Title: Metabolites identified in mouse fecal microbial cells incubated anaerobically with 13C-inulin

Viable bacteria were isolated from fresh mouse feces by low-speed centrifugation and incubated anaerobically for 24 hours with uniformly 13C-labelled inulin. The washed microbial cells were extracted for polar metabolites and polyamines to follow how fibre carbon is used for polyamine synthesis, for comparison with the human gut community. Compounds were identified by spectral library matching and are not ranked by amount.

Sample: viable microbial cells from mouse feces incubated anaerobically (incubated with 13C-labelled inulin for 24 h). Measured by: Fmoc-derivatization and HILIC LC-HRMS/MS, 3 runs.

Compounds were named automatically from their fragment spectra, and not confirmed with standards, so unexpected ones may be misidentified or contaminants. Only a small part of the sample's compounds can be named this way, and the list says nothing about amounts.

Aspartic acid: seen in 3 of 3 runs
cyclo(Tyr-Pro): seen in 3 of 3 runs
Glutamic acid: seen in 3 of 3 runs
Phenylalanine: seen in 2 of 3 runs

The matched compounds are mainly common amino acids and the cyclic dipeptide cyclo(Tyr-Pro).